Bos taurus SMAP – Small acidic protein

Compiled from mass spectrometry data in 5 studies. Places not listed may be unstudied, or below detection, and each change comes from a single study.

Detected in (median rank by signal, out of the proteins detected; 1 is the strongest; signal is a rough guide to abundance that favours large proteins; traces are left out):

- soft palate epithelial cells (Bos taurus with Foot-and-mouth disease virus): rank 470 of 2400 (1 study)
- MDBK cells: rank 790 of 3100 (1 study)
- MDBK cells (Bos taurus with Caprine alphaherpesvirus 1): rank 790 of 3100 (1 study)
- testis: rank 1400 of 4400 (1 study)
- anterior pituitary: rank 2400 of 3800 (1 study)

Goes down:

- conventional differentiation medium vs undifferentiated myoblasts in myoblast medium — primary bovine myoblast lines derived from skeletal muscle and expanded in culture — 1.8x (n=2)